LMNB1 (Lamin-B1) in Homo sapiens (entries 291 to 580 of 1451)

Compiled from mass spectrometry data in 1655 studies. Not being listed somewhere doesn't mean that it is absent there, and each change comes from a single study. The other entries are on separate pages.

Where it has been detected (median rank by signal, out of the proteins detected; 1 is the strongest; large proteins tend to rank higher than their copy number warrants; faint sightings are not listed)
* spleen [no. 130 of 3200 (1 study)]
* ABC-1 cells [no. 130 of 3300 (1 study)]
* HK-2 cells [no. 160 of 4600 (2 studies, 150 to 160)]
* LNCaP cells [no. 160 of 5000 (8 studies, middle half 63 to 280)]
* EBC-1 cells [no. 160 of 5000 (2 studies, 84 to 240)]
* UPMD2 cells [no. 130 of 3200 (1 study)]
* H441 cells [no. 200 of 7600 (3 studies, 36 to 210)]
* 2102Ep cells [no. 130 of 3200 (1 study)]
* MV4-11 cells [no. 190 of 6300 (6 studies, 38 to 350)]
* EGI-1 cells [no. 180 of 5800 (1 study)]
* blood neutrophils [no. 140 of 3500 (10 studies, middle half 120 to 190)]
* iPSC-derived myoblasts [no. 180 of 5700 (1 study)]
* WM-266-4 cells [no. 120 of 2500 (1 study)]
* HPAC cells [no. 120 of 2400 (3 studies, 100 to 130)]
* A2780 cells [no. 190 of 6100 (4 studies, 62 to 290)]
* monocyte-derived dendritic cells [no. 110 of 2100 (1 study)]
* A549-ACE2 cells [no. 180 of 5700 (3 studies, 100 to 850)]
* DAOY cells [no. 180 of 5900 (2 studies, 16 to 350)]
* A549-ACE2 cells (Homo sapiens with Severe acute respiratory syndrome coronavirus 2) [no. 180 of 5700 (3 studies, 120 to 900)]
* lung airway cells [no. 93 of 1500 (1 study)]
* prostate cancer cells [no. 160 of 4500 (4 studies, 77 to 660)]
* skin tumor [no. 140 of 3500 (2 studies, 72 to 220)]
* HCT116 cells [no. 170 of 5100 (34 studies, middle half 150 to 230)]
* NCI-H660 cells [no. 240 of 9500 (1 study)]
* BT-549 cells [no. 190 of 5900 (4 studies, 45 to 380)]
* CHP-212 cells [no. 110 of 1900 (1 study)]
* HFFF-TERT fibroblasts (Homo sapiens with human cytomegalovirus) [no. 190 of 5800 (1 study)]
* neuroepithelial stem cells [no. 140 of 3200 (1 study)]
* prostate cancer organoids [no. 210 of 7100 (1 study)]
* lung tumor [no. 170 of 4700 (5 studies, 100 to 380)]
* OKF6/TERT1 cells [no. 160 of 4100 (1 study)]
* A1847 cells [no. 160 of 4400 (1 study)]
* honeycomb cyst airway [no. 150 of 3500 (1 study)]
* HFFF-TERT fibroblasts [no. 210 of 6900 (2 studies, 180 to 240)]
* MIA PaCa-2 cells [no. 180 of 5100 (13 studies, middle half 140 to 200)]
* HFFF-TERT fibroblasts (Homo sapiens with Vaccinia virus) [no. 210 of 6900 (2 studies, 190 to 230)]
* glioma stem cells [no. 210 of 7000 (3 studies, 77 to 260)]
* A431/CCKBR cells [no. 150 of 3500 (1 study)]
* LUHMES cells [no. 170 of 4700 (2 studies, 72 to 280)]
* embryo [no. 88 of 1200 (1 study)]
* DLD-1 cells [no. 160 of 3800 (9 studies, middle half 140 to 250)]
* THP-1 macrophages [no. 140 of 3200 (11 studies, middle half 120 to 270)]
* MM.1S cells [no. 190 of 5600 (8 studies, middle half 67 to 250)]
* HEK293 cells [no. 190 of 5300 (54 studies, middle half 94 to 250)]
* dermal microvascular endothelial cells [no. 210 of 6700 (2 studies, 79 to 340)]
* A673 cells [no. 200 of 5900 (2 studies, 110 to 290)]
* LGG275 astrocytoma cells [no. 190 of 5300 (1 study)]
* patient-derived glioblastoma cells [no. 170 of 4100 (1 study)]
* RKO cells [no. 190 of 5200 (9 studies, middle half 180 to 260)]
* LN-18 cells [no. 120 of 2300 (1 study)]
* MUTZ-3 cells [no. 170 of 4200 (1 study)]
* BE(2)-C cells [no. 190 of 5400 (2 studies, 190 to 200)]
* placental villi [no. 150 of 3200 (1 study)]
* low-grade serous ovarian carcinoma cell lines [no. 200 of 5500 (1 study)]
* HFE cells [no. 110 of 1700 (1 study)]
* differentiated SH-SY5Y cells [no. 97 of 1300 (1 study)]
* SK-MEL-2 cells [no. 220 of 6600 (1 study)]
* pancreatic tumor epithelium [no. 150 of 3200 (1 study)]
* T24 cells [no. 180 of 4400 (4 studies, 84 to 470)]
* iPSC-derived skeletal muscle cells [no. 93 of 1200 (1 study)]
* NB1 cells [no. 250 of 8300 (2 studies, 160 to 340)]
* iPSC-derived midbrain progenitor cells [no. 220 of 6700 (1 study)]
* U251 cells [no. 200 of 5400 (3 studies, 120 to 220)]
* CuFi-5 cells [no. 170 of 3700 (1 study)]
* HL-60 cells [no. 190 of 4600 (6 studies, 110 to 220)]
* placental villi (Homo sapiens with Zika virus) [no. 160 of 3200 (1 study)]
* NLF cells [no. 170 of 3600 (1 study)]
* MDA-MB-435 cells [no. 130 of 2000 (1 study)]
* U-937 cells [no. 200 of 4900 (7 studies, 24 to 630)]
* iPSC-derived cardiomyocytes [no. 190 of 4600 (8 studies, middle half 160 to 240)]
* PEER cells [no. 160 of 3400 (1 study)]
* UM-UC-3 cells [no. 180 of 4100 (2 studies, 140 to 220)]
* bone marrow plasma cells [no. 200 of 4900 (2 studies, 33 to 370)]
* metastatic pancreatic ductal adenocarcinoma tumor [no. 240 of 7000 (1 study)]
* SK-MEL-147 cells [no. 260 of 8000 (1 study)]
* adipose tissue mast cells [no. 160 of 3000 (1 study)]
* small airway [no. 150 of 2600 (1 study)]
* prostate tumor orthograft (Homo sapiens with Mus musculus) [no. 160 of 3000 (1 study)]
* stem cell-derived cardiomyocyte aggregates [no. 180 of 4000 (1 study)]
* HMy2.C1R cells [no. 250 of 7700 (1 study)]
* K562 cells [no. 220 of 5900 (24 studies, middle half 140 to 330)]
* maternal-fetal contact region [no. 100 of 1200 (1 study)]
* Hs 578T cells [no. 220 of 5600 (2 studies, 110 to 330)]
* HK-2 cells (Homo sapiens with Severe acute respiratory syndrome coronavirus 2) [no. 190 of 4300 (1 study)]
* MOLM-13 cells [no. 200 of 4800 (4 studies, 36 to 380)]
* B-ALL cells [no. 120 of 1800 (1 study)]
* medial ganglionic eminence [no. 81 of 760 (1 study)]
* BLM cells [no. 260 of 7700 (1 study)]
* pancreatic tumor [no. 210 of 5100 (4 studies, 160 to 240)]
* SET-2 cells [no. 230 of 5900 (1 study)]
* HFFF2 cells [no. 240 of 6700 (1 study)]
* hTERT RPE-1 cells [no. 250 of 7100 (3 studies, 220 to 390)]
* A-498 cells [no. 220 of 5300 (2 studies, 130 to 310)]
* myospheres [no. 150 of 2500 (1 study)]
* CFPAC-1 cells [no. 140 of 2200 (2 studies, 120 to 160)]
* ECRF24 cells [no. 170 of 3300 (1 study)]
* LS174T cells [no. 210 of 4700 (2 studies, 150 to 270)]
* KM12SM cells [no. 250 of 6700 (1 study)]
* synovial membrane [no. 250 of 7000 (1 study)]
* hCMEC/D3 cells [no. 230 of 5500 (2 studies, 150 to 310)]
* HEL cells [no. 230 of 5500 (1 study)]
* colon mucosa [no. 190 of 3700 (4 studies, 120 to 230)]
* HEK293T cells [no. 220 of 4900 (49 studies, middle half 130 to 380)]
* HPAF-II cells [no. 160 of 2700 (3 studies, 140 to 210)]
* HCC38 cells [no. 96 of 960 (1 study)]
* craniopharyngioma [no. 190 of 3600 (1 study)]
* A431 cells [no. 240 of 6200 (4 studies, 94 to 540)]
* lateral ganglionic eminence [no. 87 of 770 (1 study)]
* distal colon [no. 120 of 1600 (1 study)]
* A375 cells [no. 240 of 5600 (16 studies, middle half 120 to 330)]
* PSN1 cells [no. 300 of 8900 (1 study)]
* tumor pericytes [no. 240 of 5600 (1 study)]
* MDA-MB-231 cells [no. 200 of 4100 (40 studies, middle half 140 to 320)]
* QBI-293 cells [no. 270 of 7000 (1 study)]
* 92-1 cells [no. 170 of 2900 (1 study)]
* PL45 cells [no. 160 of 2500 (1 study)]
* SW620 cells [no. 230 of 5000 (6 studies, 68 to 490)]
* epidermal keratinocytes [no. 190 of 3400 (2 studies, 140 to 230)]
* glioblastoma [no. 190 of 3400 (8 studies, middle half 150 to 420)]
* NCI-H1568 cells [no. 270 of 7200 (1 study)]
* SK-MEL-28 cells [no. 270 of 7000 (2 studies, 210 to 330)]
* proximal colon [no. 130 of 1600 (1 study)]
* valve interstitial cells [no. 280 of 7600 (1 study)]
* C1R cells [no. 150 of 2200 (1 study)]
* PC-3 and PC-3M cells [no. 170 of 2600 (1 study)]
* SW1710 cells [no. 160 of 2500 (1 study)]
* chorionic villi [no. 110 of 1100 (2 studies, 100 to 120)]
* ChiPS4 cells [no. 210 of 3900 (1 study)]
* H1688 cells [no. 160 of 2200 (1 study)]
* colon organoids [no. 200 of 3300 (3 studies, 150 to 400)]
* bladder cancer cell lines [no. 240 of 4900 (1 study)]
* HPNE cells [no. 240 of 4900 (1 study)]
* LP-1 cells [no. 310 of 8100 (1 study)]
* dermal lymphatic endothelial cells [no. 240 of 4600 (1 study)]
* fibroblasts [no. 260 of 5700 (6 studies, 54 to 640)]
* SUIT-2 cells [no. 170 of 2300 (2 studies, 150 to 180)]
* colorectal tumor [no. 220 of 4000 (5 studies, 170 to 370)]
* PC-3 cells [no. 270 of 5800 (10 studies, middle half 190 to 550)]
* fibroblasts (Homo sapiens with Murine respirovirus) [no. 300 of 7300 (1 study)]
* white blood cells [no. 160 of 2100 (2 studies, 150 to 180)]
* nasal epithelium ALI culture [no. 230 of 4300 (1 study)]
* HD-MB03 cells [no. 230 of 4300 (2 studies, 230 to 240)]
* striatum [no. 100 of 840 (1 study)]
* IGROV1 cells [no. 260 of 5200 (1 study)]
* HepG2 cells [no. 270 of 5800 (21 studies, middle half 170 to 410)]
* RMG-1 cells [no. 180 of 2500 (1 study)]
* nasal epithelium ALI culture (Homo sapiens with Severe acute respiratory syndrome coronavirus 2) [no. 240 of 4300 (1 study)]
* SUM159PT cells [no. 270 of 5600 (6 studies, 120 to 370)]
* BJ-5ta cells [no. 290 of 6400 (1 study)]
* breast lobules [no. 110 of 900 (1 study)]
* air-liquid interface bronchial epithelial cultures (Homo sapiens with Rhinovirus C) [no. 160 of 1900 (1 study)]
* RPTEC/TERT1 cells [no. 210 of 3300 (2 studies, 180 to 240)]
* iPSC-derived neurons [no. 300 of 6800 (6 studies, 93 to 770)]
* intestinal epithelial cell monolayers [no. 270 of 5500 (1 study)]
* hematopoietic stem cells [no. 220 of 3500 (1 study)]
* ovary [no. 220 of 3600 (2 studies, 73 to 370)]
* osteoblasts [no. 310 of 7100 (1 study)]
* SCC13 cells [no. 240 of 4400 (1 study)]
* choroid plexus organoids [no. 290 of 6300 (1 study)]
* differentiated neurons [no. 210 of 3200 (1 study)]
* vertebra [no. 280 of 5700 (1 study)]
* HFFF2 cells (Homo sapiens with Human betaherpesvirus 5) [no. 310 of 6800 (1 study)]
* gingival crevicular fluid [no. 110 of 880 (1 study)]
* Panc-1 cells [no. 280 of 5600 (8 studies, middle half 210 to 420)]
* A549 cells (Homo sapiens with Severe acute respiratory syndrome coronavirus 2) [no. 240 of 4100 (4 studies, 220 to 530)]
* terminal ileum [no. 150 of 1500 (1 study)]
* ARPE-19 cells [no. 300 of 6600 (2 studies, 110 to 500)]
* neuroblastoma cells [no. 150 of 1600 (3 studies, 34 to 170)]
* NCI-H23 cells [no. 280 of 5400 (2 studies, 170 to 390)]
* pluripotent stem cells [no. 280 of 5600 (1 study)]
* WPMY-1 cells [no. 210 of 3100 (1 study)]
* skin mast cells [no. 210 of 2900 (1 study)]
* Huh7 cells [no. 310 of 6500 (14 studies, middle half 86 to 370)]
* HLE-B3 cells [no. 260 of 4600 (1 study)]
* KM12C cells [no. 320 of 6800 (1 study)]
* pancreatic cancer cell lines [no. 230 of 3500 (1 study)]
* cardiac organoids [no. 280 of 5200 (2 studies, 260 to 300)]
* H4 cells [no. 280 of 5100 (1 study)]
* MKN cells [no. 180 of 2200 (1 study)]
* BT-20 cells [no. 300 of 6000 (2 studies, 81 to 520)]
* HaCaT cells [no. 190 of 2300 (10 studies, middle half 160 to 300)]
* colon cancer cells [no. 310 of 6100 (1 study)]
* circulating osteoprogenitor cells [no. 210 of 2900 (1 study)]
* LN-229 cells [no. 180 of 2000 (2 studies, 140 to 210)]
* dorsal subventricular zone [no. 110 of 770 (1 study)]
* K029A cells [no. 320 of 6600 (1 study)]
* OCI cells [no. 210 of 2900 (1 study)]
* diffuse intrinsic pontine glioma cells [no. 200 of 2600 (1 study)]
* UMRC-2 cells [no. 200 of 2400 (1 study)]
* HUVEC-CS cells [no. 310 of 5900 (1 study)]
* OPM-2 cells [no. 360 of 8100 (1 study)]
* iPSC-derived midbrain dopaminergic neurons [no. 330 of 6800 (2 studies, 260 to 400)]
* bone marrow stromal stem cells [no. 240 of 3700 (1 study)]
* HT-29 cells [no. 340 of 7100 (6 studies, 93 to 580)]
* pancreatic ductal adenocarcinoma xenograft (Homo sapiens with Mus musculus) [no. 210 of 2800 (1 study)]
* A549 cells (Homo sapiens with Influenza A virus) [no. 340 of 7100 (4 studies, 130 to 600)]
* HFFF-TERT fibroblasts (Homo sapiens with Human betaherpesvirus 5) [no. 340 of 7000 (2 studies, 190 to 490)]
* H4 neuroglioma cells [no. 240 of 3500 (1 study)]
* monocyte-derived mature dendritic cells (Homo sapiens with Human alphaherpesvirus 1) [no. 250 of 3900 (1 study)]
* HUVEC [no. 320 of 6300 (6 studies, 240 to 940)]
* NCI-H1975 cells [no. 300 of 5500 (2 studies, 200 to 400)]
* GP2d cells [no. 320 of 6200 (1 study)]
* OVSAHO cells [no. 290 of 5000 (1 study)]
* iris [no. 220 of 2800 (1 study)]
* OMM2.5 cells [no. 240 of 3400 (1 study)]
* bile duct [no. 220 of 2800 (2 studies, 140 to 300)]
* SU-DIPGXIII cells [no. 210 of 2600 (1 study)]
* HFF-1 cells (Homo sapiens with Human betaherpesvirus 5) [no. 300 of 5100 (1 study)]
* IMR-90 cells [no. 360 of 7500 (1 study)]
* AsPC-1 cells [no. 270 of 4000 (3 studies, 200 to 480)]
* OE33 cells [no. 290 of 4600 (2 studies, 210 to 360)]
* H1299 cells [no. 360 of 7300 (3 studies, 310 to 490)]
* Caki-1 cells [no. 200 of 2200 (3 studies, 190 to 260)]
* lung adenocarcinoma cells [no. 360 of 7100 (2 studies, 28 to 700)]
* MEG-01 cells [no. 370 of 7300 (2 studies, 300 to 430)]
* teratoma [no. 250 of 3400 (1 study)]
* Huh1 cells [no. 330 of 5900 (2 studies, 190 to 470)]
* Huh7 xenograft tumor (Homo sapiens with Mus musculus) [no. 290 of 4400 (1 study)]
* exocrine pancreas parenchyma [no. 220 of 2500 (1 study)]
* monocyte-derived macrophages [no. 270 of 3900 (10 studies, middle half 180 to 390)]
* AMO-1 cells [no. 270 of 3900 (2 studies, 57 to 490)]
* LX-2 cells [no. 370 of 7300 (2 studies, 180 to 560)]
* MelJuSo cells [no. 310 of 5000 (2 studies, 140 to 480)]
* BxPC-3 cells [no. 260 of 3300 (3 studies, 200 to 260)]
* ileal surface epithelium [no. 140 of 1100 (1 study)]
* MO3.13 cells [no. 190 of 1800 (4 studies, 110 to 660)]
* cerebellar white matter [no. 130 of 890 (1 study)]
* melanoma tumor [no. 230 of 2700 (1 study)]
* endothelial colony forming cells [no. 410 of 8300 (1 study)]
* Patu-T cells [no. 240 of 2800 (1 study)]
* lung [no. 250 of 3100 (11 studies, middle half 200 to 350)]
* SW1463 cells [no. 420 of 8600 (1 study)]
* leukocytes [no. 130 of 880 (1 study)]
* ACHN cells [no. 260 of 3400 (1 study)]
* BEAS-2B cells [no. 230 of 2500 (3 studies, 190 to 280)]
* mature monocyte-derived dendritic cells (Homo sapiens with human herpesvirus 1) [no. 280 of 3800 (1 study)]
* HBEC3-KT cells [no. 310 of 4600 (1 study)]
* SK-N-BE(2)-C cells [no. 320 of 4700 (1 study)]
* tonsil [no. 280 of 3600 (2 studies, 150 to 400)]
* OVCAR-8 cells [no. 360 of 6000 (3 studies, 150 to 420)]
* pancreatic β-like cell spheroids [no. 230 of 2400 (1 study)]
* oral squamous cell carcinoma [no. 320 of 4600 (1 study)]
* aortic smooth muscle cells [no. 340 of 5300 (1 study)]
* nasal mucosa [no. 230 of 2400 (2 studies, 75 to 390)]
* A549 cells [no. 370 of 6200 (29 studies, middle half 200 to 530)]
* HT-1080 cells [no. 340 of 5000 (5 studies, 140 to 640)]
* epidermis [no. 220 of 2100 (4 studies, 150 to 1100)]
* Hs 766T cells [no. 230 of 2400 (2 studies, 200 to 270)]
* 786-O cells [no. 210 of 1900 (2 studies, 180 to 240)]
* brain endothelial cells [no. 440 of 8500 (1 study)]
* pancreatic stellate cells [no. 310 of 4200 (1 study)]
* colon [no. 320 of 4300 (9 studies, middle half 170 to 510)]
* BT12 cells [no. 240 of 2400 (1 study)]
* kidney tubules [no. 340 of 5000 (1 study)]
* MDA-MB-231-LM2 cells [no. 360 of 5600 (1 study)]
* umbilical vein endothelial cells [no. 310 of 4100 (6 studies, 140 to 1900)]
* BT-474 cells [no. 370 of 5800 (4 studies, 250 to 1100)]
* monocyte-derived mature dendritic cells (Homo sapiens with Human alphaherpesvirus 2) [no. 310 of 3900 (1 study)]
* 143B cells [no. 330 of 4500 (1 study)]
* Huh7 cells (Homo sapiens with Poliovirus) [no. 210 of 1800 (1 study)]
* IMR-32 cells [no. 280 of 3200 (1 study)]
* mature monocyte-derived dendritic cells [no. 310 of 3800 (1 study)]
* thyroid gland [no. 320 of 4000 (3 studies, 310 to 540)]
* A375R cells [no. 380 of 5600 (1 study)]
* monocyte-derived mature dendritic cells [no. 310 of 3900 (1 study)]
* MFM223 and MDA-MB-231 cells [no. 420 of 6900 (1 study)]
* head and neck squamous cell carcinoma tumor [no. 490 of 9200 (1 study)]
* iPSC-derived cardiomyocyte differentiation culture [no. 340 of 4400 (1 study)]
* granulosa cells [no. 320 of 4000 (4 studies, 260 to 650)]
* urinary bladder [no. 280 of 3100 (2 studies, 200 to 370)]
* astrocytes [no. 320 of 4000 (3 studies, 170 to 1100)]
* A549 cells (Homo sapiens with Influenza B virus) [no. 380 of 5300 (1 study)]
* prostate tumor xenograft [no. 200 of 1500 (1 study)]
* SUIT-2.028 cells [no. 220 of 1700 (1 study)]
* RT-112 cells [no. 260 of 2600 (2 studies, 150 to 380)]
* pelvis [no. 380 of 5400 (1 study)]
* HGEK-16 gingival keratinocytes [no. 290 of 3100 (1 study)]
* testicular peritubular cells [no. 260 of 2600 (2 studies, 180 to 350)]
* subplate [no. 150 of 830 (1 study)]
* SK-N-BE(2) cells [no. 420 of 6600 (2 studies, 50 to 800)]
* NCI-H2030 cells [no. 390 of 5600 (2 studies, 290 to 490)]
* mesenchymal stem cells [no. 360 of 4800 (4 studies, 140 to 730)]
* UPMM3 cells [no. 300 of 3200 (1 study)]
* 3D bone model [no. 300 of 3300 (1 study)]
* NCI-H838 cells [no. 300 of 3100 (1 study)]
* OE19 cells [no. 300 of 3200 (1 study)]
* esophagus [no. 280 of 2800 (6 studies, 190 to 420)]
* intracellular in epithelial cells (Pseudomonas aeruginosa with Homo sapiens) [no. 340 of 4200 (1 study)]
* T47D cells [no. 350 of 4300 (8 studies, middle half 250 to 400)]
* kidney tubular epithelial cells [no. 510 of 9200 (1 study)]